## Ash1l Histone-lysine N-methyltransferase ASH1L, Mus musculus [Q99MY8]

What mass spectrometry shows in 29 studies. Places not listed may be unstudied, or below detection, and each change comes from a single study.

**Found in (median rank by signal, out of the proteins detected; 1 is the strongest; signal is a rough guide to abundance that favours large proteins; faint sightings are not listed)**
* tendon [rank 180 of 2300 (1 study)]
* frontal cortex [rank 1100 of 4200 (1 study)]
* kidney tubules [rank 1400 of 6600 (1 study)]
* neural stem cells [rank 1200 of 4000 (1 study)]
* cortical GFP-negative cells [rank 1900 of 3900 (2 studies, 1500 to 2200)]
* spleen [rank 3500 of 8200 (2 studies, 1200 to 5700)]
* liver [rank 4100 of 7900 (2 studies, 2400 to 5700)]
* retina [rank 4200 of 7300 (1 study)]
* B16-F10 cells [rank 4400 of 7400 (1 study)]
* glomeruli [rank 5200 of 9700 (1 study)]
* kidney [rank 5100 of 8700 (2 studies, 3000 to 7100)]
* colon epithelial cells [rank 5000 of 7700 (1 study)]
* IMG microglial cells [rank 5500 of 8300 (1 study)]
* kidney glomerulus [rank 5900 of 8800 (1 study)]

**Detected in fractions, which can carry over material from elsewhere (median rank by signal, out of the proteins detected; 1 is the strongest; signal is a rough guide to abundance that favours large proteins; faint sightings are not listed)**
* primary hepatocytes, culture medium [rank 550 of 2900 (1 study)]

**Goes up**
* wild-type C. rodentium-attached cells (6 dpi) vs uninfected, in EpCAM+ colonic epithelial cells sorted from distal colon of C57BL/6 mice: 1.4× (n=3)
* CRM12 C. rodentium-attached cells (6 dpi) vs uninfected, in EpCAM+ colonic epithelial cells sorted from distal colon of C57BL/6 mice: 1.4× (n=3)
* CYLD-deficient vs wild-type, day 4 of reprogramming, in mouse embryonic fibroblasts and early iPSC colonies during reprogramming with Yamanaka factors: 1.8× (n=3)
* wild-type Citrobacter rodentium infection vs uninfected, in intestinal epithelial cells isolated from the colon of mice: 1.6× (n=2)

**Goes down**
* NMDA-induced chemical LTD vs untreated, in primary cortical neurons cultured from E16.5 C57BL/6 mouse embryos: 1.4× (n=4)
* 200 nM halofuginone (5 h) vs untreated, in eIF2α A/A cells, in mouse embryonic fibroblasts with non-phosphorylatable eIF2α (S51A, A/A): 1.3× (n=2)
* 4 weeks high-fat diet then 4 weeks chow vs 8 weeks regular chow, in epididymal visceral white adipose tissue of mice: 2.3× (n=5)

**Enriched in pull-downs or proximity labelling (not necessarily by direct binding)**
* POLE3-TurboID pull-down vs control, in streptavidin pull-downs of biotinylated proteins from S-phase synchronized mouse NIH3T3 cells: quantified only in POLE3 (n=2)

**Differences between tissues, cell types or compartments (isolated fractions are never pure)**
* GFP-positive interneurons vs GFP-negative cells, both from sham mice, in Mus musculus: 3.2× higher (n=6)

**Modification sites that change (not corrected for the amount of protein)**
* S1160 phosphorylation (Q99MY8): Ybx1 shRNA knockdown vs non-targeting shRNA, in mouse Ba/F3 pro-B cells expressing JAK2 V617F: 1.9× higher (n=4)
* S1678 phosphorylation (Q99MY8): pilocarpine-induced status epilepticus vs mock treatment, both 4 h after, diazepam given to both, in hippocampus of adult male C57BL/6N mice: 1.8× lower (n=4)
* S1700 phosphorylation (Q99MY8): HBSS starvation (1 h) vs fed DMEM, in ULK1-re-expressing cells, in ULK1/ULK2 double knockout mouse embryonic fibroblasts: 2.1× higher (n=5)
* S2869 phosphorylation (Q99MY8): 32 °C vs 37 °C, both in 350 mOsm/l medium, in quiescent primary lung fibroblasts from mice, grown to confluence in culture: 1.7× higher (n=2)
* S916 phosphorylation (Q99MY8): HBSS starvation (1 h) vs fed DMEM, in ULK1-re-expressing cells, in ULK1/ULK2 double knockout mouse embryonic fibroblasts: 1.5× lower (n=5)